# Caenorhabditis elegans spp-1 (SaPosin-like Protein family)

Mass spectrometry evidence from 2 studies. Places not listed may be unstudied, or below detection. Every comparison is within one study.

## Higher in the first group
single whole adult Caenorhabditis elegans worms | adult day 10 vs adult day 1 | quantified only in Day 10 (n=10)

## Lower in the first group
whole L1 larvae of Caenorhabditis elegans (wild type N2) | UV-B (60 mJ/cm2, 6 h) vs mock treatment | 2.8-fold (n=5)
whole L1 larvae of Caenorhabditis elegans lin-52(n771) mutants | UV-B (60 mJ/cm2, 6 h) vs mock treatment | 2.1-fold (n=5)